# Cyp4f1 (Cytochrome P450 4F1) in Rattus norvegicus [P33274]

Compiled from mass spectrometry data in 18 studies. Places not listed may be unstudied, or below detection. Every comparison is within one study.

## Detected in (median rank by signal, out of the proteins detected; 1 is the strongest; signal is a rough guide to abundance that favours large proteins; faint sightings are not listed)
liver; rank 960 of 3300 (13 studies, middle half 620 to 1200)
primary hepatocytes; rank 820 of 2200 (1 study)
liver microtissues; rank 570 of 880 (1 study)
kidney; rank 2000 of 7300 (3 studies, 1400 to 3800)
kidney tubules; rank 2000 of 5900 (1 study)
testis; rank 1900 of 2900 (1 study)
glomerulus; rank 2900 of 6200 (1 study)

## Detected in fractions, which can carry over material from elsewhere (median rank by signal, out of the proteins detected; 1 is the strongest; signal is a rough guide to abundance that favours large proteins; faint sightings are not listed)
liver, microsomes; rank 390 of 5400 (1 study)

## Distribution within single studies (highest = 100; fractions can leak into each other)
liver 100, testis 8, kidney 7

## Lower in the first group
liver of rats | ZSF1 obese HFpEF vs WKY control | 1.6-fold (n=5)

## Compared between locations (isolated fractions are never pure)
Rattus norvegicus | brain vs liver | quantified only in liver (n=3)
Rattus norvegicus | liver vs brain | 26-fold higher (n=8, technical repeats)
Rattus norvegicus | testis vs liver, both fresh frozen | quantified only in liver frozen (n=4)